Arabidopsis thaliana At1g60770, Large ribosomal subunit protein mL101 (rPPR4)

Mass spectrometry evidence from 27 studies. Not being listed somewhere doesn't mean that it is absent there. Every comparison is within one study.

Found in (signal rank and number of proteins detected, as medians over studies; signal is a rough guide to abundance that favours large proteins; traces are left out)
* cell suspension culture; rank 1300 of 4800 (1 study)
* whole plant; rank 2600 of 7700 (2 studies, 2600 to 2700)
* cultured cells; rank 1800 of 3500 (3 studies, 1700 to 3300)
* mature pollen; rank 2000 of 3700 (1 study)
* seedling; rank 2500 of 5000 (7 studies, 1800 to 4100)
* leaf; rank 2300 of 4300 (1 study)
* root; rank 3000 of 6600 (5 studies, 2000 to 4700)
* seed; rank 3500 of 7800 (1 study)

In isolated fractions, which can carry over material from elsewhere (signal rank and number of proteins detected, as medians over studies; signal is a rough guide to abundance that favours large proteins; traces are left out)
* seed, monosomes; rank 810 of 6300 (1 study)
* cultured cells, clathrin-coated vesicles; rank 960 of 3400 (1 study)
* seed, polysomes; rank 1300 of 5300 (1 study)
* cell suspension culture, soluble fraction; rank 1500 of 6000 (1 study)

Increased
* ciaf1-1 mutant vs wild type Col-0 — leaves of mature rosette of Arabidopsis thaliana — 1.4-fold (n=2)
* lon1-1 mutant vs wild type Col-0 — 8-day-old dark-grown seedlings of Arabidopsis thaliana — 2-fold (n=3)
* carbon starvation vs control with carbon, in atg8 nine-gene mutant — Arabidopsis thaliana plants — 1.8-fold (n=4)

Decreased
* Cvi-0 vs Col-0, imbibed seeds, monosomal fraction — seeds of Arabidopsis thaliana accession Cvi-0 vs seeds of Arabidopsis thaliana accession Col-0 — 6.5-fold (n=3)
* Cvi-0 vs Col-0, imbibed seeds, polysomal fraction — seeds of Arabidopsis thaliana accession Cvi-0 vs seeds of Arabidopsis thaliana accession Col-0 — 2.5-fold (n=3)

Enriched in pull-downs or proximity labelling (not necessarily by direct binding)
* IMTACT affinity-purified vs crude mitochondrial fraction, flower buds — mitochondria from flower buds of Arabidopsis thaliana expressing the IMTACT construct — 2.4-fold (n=4)
* mtIF3-HA pull-down vs wild-type control pull-down — anti-HA pull-downs from mitochondria purified from Arabidopsis thaliana — 5.5-fold (n=2)